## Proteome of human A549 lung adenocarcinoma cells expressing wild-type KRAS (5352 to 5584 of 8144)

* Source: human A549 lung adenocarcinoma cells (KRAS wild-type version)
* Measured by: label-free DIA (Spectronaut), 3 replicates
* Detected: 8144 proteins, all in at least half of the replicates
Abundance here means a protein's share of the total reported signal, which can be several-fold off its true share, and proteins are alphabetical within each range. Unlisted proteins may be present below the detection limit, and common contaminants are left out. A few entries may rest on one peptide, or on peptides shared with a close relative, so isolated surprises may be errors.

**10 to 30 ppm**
* A1CF
* ABCD1
* ABHD15
* ACAD8
* AGTPBP1
* ALKBH1
* ALKBH2
* AMD1
* ANTKMT
* AP3M2
* AP5B1
* APH1B
* ARHGEF6
* ARID4B
* ARPIN
* ARRDC1
* ATG101
* ATG12
* ATP6V0A2
* ATP6V1F
* ATP9A
* ATRX
* B3GLCT
* BCL3
* BIN1
* BLTP3B
* BTN2A1
* C7orf25
* CAMSAP3
* CASKIN2
* CCDC102A
* CCDC50
* CCDC89
* CD99L2
* CDR2L
* CEP192
* CEP55
* CEP85
* CEP89
* CERS5
* CHPT1
* CNNM2
* COL4A2
* COX14
* CYBC1
* CYLD
* CYP20A1
* CYP2S1
* DAXX
* DCP1A
* DCP1B
* DFFB
* DHX34
* DKK1
* DMAC2L
* DMPK
* DOCK6
* DPP8
* DPY30
* DYNC2H1
* EDRF1
* EEF1AKMT4
* EIF4ENIF1
* ELOF1
* ERBB2
* ERICH1
* FAM133B
* FAM9C
* FARP1
* FBXL12
* FCSK
* FN1
* FTH1
* GAMT
* GGNBP2
* GLE1
* GLMP
* GOLPH3L
* GRK6
* GTPBP3
* GXYLT1
* H3-7
* HAVCR1
* HK2
* HMGXB4
* IBTK
* INPP4A
* ITPRID2
* KCTD1
* KHNYN
* KIAA0319L
* KLHDC2
* KRI1
* LCMT2
* LDLRAP1
* LRP6
* LRRC7
* LYRM7
* MAD2L1BP
* MAP4K3
* MARK3
* MBOAT2
* METTL9
* MFAP1
* MFSD12
* MFSD3
* MPHOSPH6
* MRPL32
* MRPS14
* MTPN
* MXRA7
* N4BP1
* NAB1
* NABP2
* NACC2
* NADK
* NAPRT
* NAT1
* NEIL2
* NHSL1
* NLRP5
* NMT2
* NOL12
* NR2C2AP
* NT5E
* NXT1
* OBSL1
* OSBPL2
* OSTM1
* OTUD7B
* OXNAD1
* OXR1
* PDK1
* PDXP
* PDZD8
* PEX10
* PIGA
* PIGBOS1
* PIK3R1
* PKLR
* PLCG2
* POMGNT1
* PPIC
* PPP1R2
* PRAME
* PRR11
* PSME3IP1
* PTGS2
* PUDP
* PYROXD1
* QRSL1
* RAB29
* RAD17
* RAP2A
* RAPGEF2
* RB1CC1
* RBL1
* RBM5
* RBM6
* RBPJ
* RHBDD1
* RIOK2
* RMDN2
* RMND5A
* RPIA
* RPS6KB2
* SAC3D1
* SAMD9
* SCAF4
* SDC4
* SEMA3C
* SFT2D1
* SGF29
* SIAE
* SIRT5
* SKA3
* SLC16A4
* SLC25A16
* SLC25A19
* SLC2A3
* SLC35E1
* SLC35F2
* SLC37A3
* SLC7A7
* SLMAP
* SMAP2
* SMC5
* SNX14
* SOS2
* SPC25
* SRRD
* STIM2
* SVIP
* TADA1
* TAGLN
* TAPT1
* TBCA
* TDG
* TDP1
* TEP1
* TM7SF3
* TMEM101
* TMEM102
* TMEM63B
* TNS4
* TRAFD1
* TRANK1
* TRAPPC2L
* TRIM33
* TSC22D2
* TTC21B
* TTC9C
* TTK
* TTYH3
* TYW1
* UAP1L1
* UBTD1
* UGT1A6
* VEZT
* VPS37C
* VPS8
* WDR45
* WDR59
* XXYLT1
* YBEY
* YJU2
* ZBTB7A
* ZFYVE21
* ZNF185
* ZNF217
* ZNF768
* ZNF827
* ZYG11B